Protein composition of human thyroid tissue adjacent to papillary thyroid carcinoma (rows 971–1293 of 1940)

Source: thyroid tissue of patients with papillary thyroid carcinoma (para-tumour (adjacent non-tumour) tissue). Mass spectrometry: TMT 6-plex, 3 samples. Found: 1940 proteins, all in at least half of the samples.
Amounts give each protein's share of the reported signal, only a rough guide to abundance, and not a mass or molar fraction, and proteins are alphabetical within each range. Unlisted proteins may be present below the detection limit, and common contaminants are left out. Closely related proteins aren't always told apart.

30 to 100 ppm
ABHD10 – Palmitoyl-protein thioesterase ABHD10, mitochondrial
ABHD11 – sn-1-specific diacylglycerol lipase ABHD11
ACOT9 – Acyl-coenzyme A thioesterase 9, mitochondrial
ACSF2 – Medium-chain acyl-CoA ligase ACSF2, mitochondrial
ACSF3 – Malonate--CoA ligase ACSF3, mitochondrial
ACTL6A – Actin-like protein 6A
ACTR1A – Alpha-centractin
ACTR1B – Beta-centractin
ACY1 – Aminoacylase-1
ADH1A – Alcohol dehydrogenase 1A
AHSG – Alpha-2-HS-glycoprotein
AKAP12 – A-kinase anchor protein 12
AKR7L – Aflatoxin B1 aldehyde reductase member 4
ALDH1B1 – Aldehyde dehydrogenase X, mitochondrial
ALDH5A1 – Succinate-semialdehyde dehydrogenase, mitochondrial
ANK2 – Ankyrin-2
AP1G1 – AP-1 complex subunit gamma-1
AP2A2 – AP-2 complex subunit alpha-2
AP3B1 – AP-3 complex subunit beta-1
AQP1 – Aquaporin-1
ARF4 – ADP-ribosylation factor 4
ARL3 – ADP-ribosylation factor-like protein 3
ARL6IP5 – PRA1 family protein 3
ARL8A – ADP-ribosylation factor-like protein 8A
ARMCX3 – Armadillo repeat-containing X-linked protein 3
ARPC1B – Actin-related protein 2/3 complex subunit 1B
ARPC2 – Actin-related protein 2/3 complex subunit 2
ARPC3 – Actin-related protein 2/3 complex subunit 3
ARSA – Arylsulfatase A
ATL3 – Atlastin-3
ATP5PO – ATP synthase peripheral stalk subunit OSCP, mitochondrial
ATP6V1B1 – V-type proton ATPase subunit B, kidney isoform
ATP6V1B2 – V-type proton ATPase subunit B, brain isoform
ATRN – Attractin
BCLAF1 – Bcl-2-associated transcription factor 1
BUB3 – Mitotic checkpoint protein BUB3
C11orf54 – Ester hydrolase C11orf54
CA4 – Carbonic anhydrase 4
CAD – Multifunctional protein CAD
CADM1 – Cell adhesion molecule 1
CAPNS1 – Calpain small subunit 1
CASK – Peripheral plasma membrane protein CASK
CD44 – CD44 antigen
CD99 – CD99 antigen
CDK5RAP3 – CDK5 regulatory subunit-associated protein 3
CES1 – Liver carboxylesterase 1
CFHR1 – Complement factor H-related protein 1
CFHR2 – Complement factor H-related protein 2
CHI3L1 – Chitinase-3-like protein 1
CHMP2A – Charged multivesicular body protein 2a
CHMP4B – Charged multivesicular body protein 4b
CLTA – Clathrin light chain A
CLTB – Clathrin light chain B
CNPY2 – Protein canopy homolog 2
COA3 – Cytochrome c oxidase assembly factor 3 homolog, mitochondrial
COASY – Bifunctional coenzyme A synthase
COPS6 – COP9 signalosome complex subunit 6
COPS8 – COP9 signalosome complex subunit 8
CPE – Carboxypeptidase E
CPNE1 – Copine-1
CPT2 – Carnitine O-palmitoyltransferase 2, mitochondrial
CRABP1 – Cellular retinoic acid-binding protein 1
CSE1L – Exportin-2
CSNK2A1 – Casein kinase II subunit alpha
CSRP1 – Cysteine and glycine-rich protein 1
CSTB – Cystatin-B
CTTN – Src substrate cortactin
CUL2 – Cullin-2
CYB5R1 – NADH-cytochrome b5 reductase 1
CYBC1 – Cytochrome b-245 chaperone 1
CYBRD1 – Plasma membrane ascorbate-dependent reductase CYBRD1
CYRIA – CYFIP-related Rac1 interactor A
CYRIB – CYFIP-related Rac1 interactor B
DAD1 – Dolichyl-diphosphooligosaccharide--protein glycosyltransferase subunit DAD1
DAG1 – Dystroglycan 1
DBNL – Drebrin-like protein
DDR1 – Epithelial discoidin domain-containing receptor 1
DDX3X – ATP-dependent RNA helicase DDX3X
DDX46 – Probable ATP-dependent RNA helicase DDX46
DECR1 – 2,4-dienoyl-CoA reductase [(3E)-enoyl-CoA-producing], mitochondrial
DIABLO – Diablo IAP-binding mitochondrial protein
DLD – Dihydrolipoyl dehydrogenase, mitochondrial
DLG1 – Disks large homolog 1
DNAJB11 – DnaJ homolog subfamily B member 11
DNAJC10 – DnaJ homolog subfamily C member 10
DNAJC3 – DnaJ homolog subfamily C member 3
DNPH1 – 5-hydroxymethyl-dUMP N-hydrolase
DTNA – Dystrobrevin alpha
DTNB – Dystrobrevin beta
ECHDC2 – Enoyl-CoA hydratase domain-containing protein 2, mitochondrial
ECHS1 – Enoyl-CoA hydratase, mitochondrial
EEF1B2 – Elongation factor 1-beta
EFEMP2 – EGF-containing fibulin-like extracellular matrix protein 2
EIF3B – Eukaryotic translation initiation factor 3 subunit B
EIF3E – Eukaryotic translation initiation factor 3 subunit E
EIF3G – Eukaryotic translation initiation factor 3 subunit G
ENDOD1 – Endonuclease domain-containing 1 protein
EPCAM – Epithelial cell adhesion molecule
ERMP1 – Endoplasmic reticulum metallopeptidase 1
ERP29 – Endoplasmic reticulum resident protein 29
ETF1 – Eukaryotic peptide chain release factor subunit 1
ETHE1 – Persulfide dioxygenase ETHE1, mitochondrial
F13A1 – Coagulation factor XIII A chain
F9 – Coagulation factor IX
FAM120A – Constitutive coactivator of PPAR-gamma-like protein 1
FARP1 – FERM, ARHGEF and pleckstrin domain-containing protein 1
FARSB – Phenylalanine--tRNA ligase beta subunit
FASN – Fatty acid synthase
FBLN2 – Fibulin-2
FBXO22 – F-box only protein 22
FDXR – NADPH:adrenodoxin oxidoreductase, mitochondrial
FERMT2 – Fermitin family homolog 2
FKBP2 – Peptidyl-prolyl cis-trans isomerase FKBP2
FUCA1 – Tissue alpha-L-fucosidase
FUS – RNA-binding protein FUS
GARS1 – Glycine--tRNA ligase
GATD3 – Glutamine amidotransferase-like class 1 domain-containing protein 3, mitochondrial
GBE1 – 1,4-alpha-glucan-branching enzyme
GBP1 – Guanylate-binding protein 1
GET3 – ATPase GET3
GFPT1 – Glutamine--fructose-6-phosphate aminotransferase [isomerizing] 1
GHDC – GH3 domain-containing protein
GLG1 – Golgi apparatus protein 1
GLOD4 – Glyoxalase domain-containing protein 4
GMFB – Glia maturation factor beta
GNAI3 – Guanine nucleotide-binding protein G(i) subunit alpha-3
GNG12 – Guanine nucleotide-binding protein G(I)/G(S)/G(O) subunit gamma-12
GOLM1 – Golgi membrane protein 1
GPD1L – Glycerol-3-phosphate dehydrogenase 1-like protein
GPX1 – Glutathione peroxidase 1
GRB2 – Growth factor receptor-bound protein 2
GRN – Progranulin
GSR – Glutathione reductase, mitochondrial
GSTM2 – Glutathione S-transferase Mu 2
H6PD – GDH/6PGL endoplasmic bifunctional protein
HACD3 – Very-long-chain (3R)-3-hydroxyacyl-CoA dehydratase 3
HAGH – Hydroxyacylglutathione hydrolase, mitochondrial
HARS1 – Histidine--tRNA ligase, cytoplasmic
HCFC1 – Host cell factor 1
HIBADH – 3-hydroxyisobutyrate dehydrogenase, mitochondrial
HINT1 – Adenosine 5'-monophosphoramidase HINT1
HK3 – Hexokinase-3
HNRNPA0 – Heterogeneous nuclear ribonucleoprotein A0
HSD17B8 – (3R)-3-hydroxyacyl-CoA dehydrogenase
HSDL2 – Hydroxysteroid dehydrogenase-like protein 2
HSPH1 – Heat shock protein 105 kDa
HTATSF1 – 17S U2 SnRNP complex component HTATSF1
HUWE1 – E3 ubiquitin-protein ligase HUWE1
HYI – Putative hydroxypyruvate isomerase
IARS2 – Isoleucine--tRNA ligase, mitochondrial
IDH3A – Isocitrate dehydrogenase [NAD] subunit alpha, mitochondrial
IGFALS – Insulin-like growth factor-binding protein complex acid labile subunit
IGFBP5 – Insulin-like growth factor-binding protein 5
IGFBP7 – Insulin-like growth factor-binding protein 7
IGHV1-46 – Immunoglobulin heavy variable 1-46
IGHV3-30 – Immunoglobulin heavy variable 3-30
ILVBL – 2-hydroxyacyl-CoA lyase 2
ITGA3 – Integrin alpha-3
ITGB3 – Integrin beta-3
KANK2 – KN motif and ankyrin repeat domain-containing protein 2
KIF5C – Kinesin heavy chain isoform 5C
KTN1 – Kinectin
LAMTOR3 – Ragulator complex protein LAMTOR3
LANCL1 – Glutathione S-transferase LANCL1
LMCD1 – LIM and cysteine-rich domains protein 1
LONP1 – Lon protease homolog, mitochondrial
LSM4 – U6 snRNA-associated Sm-like protein LSm4
LYPLA2 – Acyl-protein thioesterase 2
LYZ – Lysozyme C
MAN2B2 – Epididymis-specific alpha-mannosidase
MAPK14 – Mitogen-activated protein kinase 14
MARS1 – Methionine--tRNA ligase, cytoplasmic
MCAM – Cell surface glycoprotein MUC18
MCCC2 – Methylcrotonoyl-CoA carboxylase beta chain, mitochondrial
MFGE8 – Lactadherin
MIF – Macrophage migration inhibitory factor
MRC1 – Macrophage mannose receptor 1
MT2A – Metallothionein-2
MTARC2 – Mitochondrial amidoxime reducing component 2
MTDH – Protein LYRIC
MTPN – Myotrophin
MXRA5 – Matrix-remodeling-associated protein 5
MYG1 – MYG1 exonuclease
MYLK – Myosin light chain kinase, smooth muscle
MYO1G – Unconventional myosin-Ig
NAXD – ATP-dependent (S)-NAD(P)H-hydrate dehydratase
NCKAP1 – Nck-associated protein 1
NDUFA13 – NADH dehydrogenase [ubiquinone] 1 alpha subcomplex subunit 13
NDUFB10 – NADH dehydrogenase [ubiquinone] 1 beta subcomplex subunit 10
NDUFB4 – NADH dehydrogenase [ubiquinone] 1 beta subcomplex subunit 4
NDUFS1 – NADH-ubiquinone oxidoreductase 75 kDa subunit, mitochondrial
NDUFS2 – NADH dehydrogenase [ubiquinone] iron-sulfur protein 2, mitochondrial
NDUFS3 – NADH dehydrogenase [ubiquinone] iron-sulfur protein 3, mitochondrial
NDUFS5 – NADH dehydrogenase [ubiquinone] iron-sulfur protein 5
NDUFV1 – NADH dehydrogenase [ubiquinone] flavoprotein 1, mitochondrial
NIT1 – Deaminated glutathione amidase
NOL3 – Nucleolar protein 3
NUCB1 – Nucleobindin-1
NUDC – Nuclear migration protein nudC
NUP93 – Nuclear pore complex protein Nup93
OLA1 – Obg-like ATPase 1
OLFML1 – Olfactomedin-like protein 1
OLFML3 – Olfactomedin-like protein 3
OPA1 – Dynamin-like GTPase OPA1, mitochondrial
OPA3 – Optic atrophy 3 protein
OTUB1 – Ubiquitin thioesterase OTUB1
PABPC4 – Polyadenylate-binding protein 4
PACSIN2 – Protein kinase C and casein kinase substrate in neurons protein 2
PAFAH1B2 – Platelet-activating factor acetylhydrolase IB subunit alpha2
PAFAH1B3 – Platelet-activating factor acetylhydrolase IB subunit alpha1
PALLD – Palladin
PAPLN – Papilin
PARP1 – Poly [ADP-ribose] polymerase 1
PBXIP1 – Pre-B-cell leukemia transcription factor-interacting protein 1
PCYT2 – Ethanolamine-phosphate cytidylyltransferase
PDE5A – cGMP-specific 3',5'-cyclic phosphodiesterase
PDLIM7 – PDZ and LIM domain protein 7
PDXK – Pyridoxal kinase
PEF1 – Peflin
PFAS – Phosphoribosylformylglycinamidine synthase
PGAM4 – Probable phosphoglycerate mutase 4
PHPT1 – 14 kDa phosphohistidine phosphatase
PLBD2 – Putative phospholipase B-like 2
PLXNB2 – Plexin-B2
PNPO – Pyridoxine-5'-phosphate oxidase
PNPT1 – Polyribonucleotide nucleotidyltransferase 1, mitochondrial
PPP1R7 – Protein phosphatase 1 regulatory subunit 7
PSMA1 – Proteasome subunit alpha type-1
PSMA2 – Proteasome subunit alpha type-2
PSMA4 – Proteasome subunit alpha type-4
PSMB4 – Proteasome subunit beta type-4
PSMB5 – Proteasome subunit beta type-5
PSMC2 – 26S proteasome regulatory subunit 7
PSMC4 – 26S proteasome regulatory subunit 6B
PSMD12 – 26S proteasome non-ATPase regulatory subunit 12
PSMD2 – 26S proteasome non-ATPase regulatory subunit 2
PSMD3 – 26S proteasome non-ATPase regulatory subunit 3
PSMD6 – 26S proteasome non-ATPase regulatory subunit 6
PSMD9 – 26S proteasome non-ATPase regulatory subunit 9
PTMS – Parathymosin
PTPA – Serine/threonine-protein phosphatase 2A activator
PTPN23 – Tyrosine-protein phosphatase non-receptor type 23
QARS1 – Glutamine--tRNA ligase
QSOX1 – Sulfhydryl oxidase 1
RAB25 – Ras-related protein Rab-25
RAB4A – Ras-related protein Rab-4A
RAD23A – UV excision repair protein RAD23 homolog A
RARS1 – Arginine--tRNA ligase, cytoplasmic
RDH14 – Retinol dehydrogenase 14
RELA – Transcription factor p65
RMDN3 – Regulator of microtubule dynamics protein 3
ROCK2 – Rho-associated protein kinase 2
RPL19 – Large ribosomal subunit protein eL19
RPL21 – Large ribosomal subunit protein eL21
RPL36 – Large ribosomal subunit protein eL36
RPL36AL – Ribosomal protein eL42-like
RPL7A – Large ribosomal subunit protein eL8
RPS23 – Small ribosomal subunit protein uS12
RPS6KA2 – Ribosomal protein S6 kinase alpha-2
RRAS – Ras-related protein R-Ras
RRAS2 – Ras-related protein R-Ras2
RTCB – RNA-splicing ligase RtcB homolog
RUSF1 – RUS family member 1
RUVBL1 – RuvB-like 1
RUVBL2 – RuvB-like 2
S100A13 – Protein S100-A13
SAE1 – SUMO-activating enzyme subunit 1
SAR1A – Small COPII coat GTPase SAR1A
SCFD1 – Sec1 family domain-containing protein 1
SCRN1 – Secernin-1
SCRN2 – Secernin-2
SDHA – Succinate dehydrogenase [ubiquinone] flavoprotein subunit, mitochondrial
SEC63 – Translocation protein SEC63 homolog
SHMT2 – Serine hydroxymethyltransferase, mitochondrial
SLC25A20 – Mitochondrial carnitine/acylcarnitine carrier protein
SLC2A1 – Solute carrier family 2, facilitated glucose transporter member 1
SLCO2A1 – Solute carrier organic anion transporter family member 2A1
SMARCA4 – SWI/SNF-related matrix-associated actin-dependent regulator of chromatin subfamily A member 4
SMARCC2 – SWI/SNF complex subunit SMARCC2
SNRPA – U1 small nuclear ribonucleoprotein A
SNRPB2 – U2 small nuclear ribonucleoprotein B''
SNRPD1 – Small nuclear ribonucleoprotein Sm D1
SNTB1 – Beta-1-syntrophin
SNX1 – Sorting nexin-1
SNX12 – Sorting nexin-12
SON – Protein SON
STAT5A – Signal transducer and activator of transcription 5A
STIM1 – Stromal interaction molecule 1
STOM – Stomatin
STOML2 – Stomatin-like protein 2, mitochondrial
SUB1 – Activated RNA polymerase II transcriptional coactivator p15
SULT1A1 – Sulfotransferase 1A1
SUOX – Sulfite oxidase, mitochondrial
SURF4 – Surfeit locus protein 4
SUSD2 – Sushi domain-containing protein 2
SVIL – Supervillin
TBC1D17 – TBC1 domain family member 17
TCEA1 – Transcription elongation factor A protein 1
TCERG1 – Transcription elongation regulator 1
TECR – Very-long-chain enoyl-CoA reductase
THBS2 – Thrombospondin-2
TKFC – Triokinase/FMN cyclase
TM9SF2 – Transmembrane 9 superfamily member 2
TMEM109 – Voltage-gated monoatomic cation channel TMEM109
TOMM70 – Mitochondrial import receptor subunit TOM70
TOP1 – DNA topoisomerase 1
TPR – Nucleoprotein TPR
TXNDC17 – Thioredoxin domain-containing protein 17
UBE2M – NEDD8-conjugating enzyme Ubc12
UBE2V1 – Ubiquitin-conjugating enzyme E2 variant 1
UBR4 – E3 ubiquitin-protein ligase UBR4
UGDH – UDP-glucose 6-dehydrogenase
UMPS – Uridine 5'-monophosphate synthase
UNC45A – Protein unc-45 homolog A
UQCRH – Cytochrome b-c1 complex subunit 6, mitochondrial
USO1 – General vesicular transport factor p115
USP14 – Ubiquitin carboxyl-terminal hydrolase 14
VAPA – Vesicle-associated membrane protein-associated protein A
VDAC3 – Non-selective voltage-gated ion channel VDAC3
VPS26A – Vacuolar protein sorting-associated protein 26A
WFS1 – Wolframin
XPNPEP1 – Xaa-Pro aminopeptidase 1
YBX3 – Y-box-binding protein 3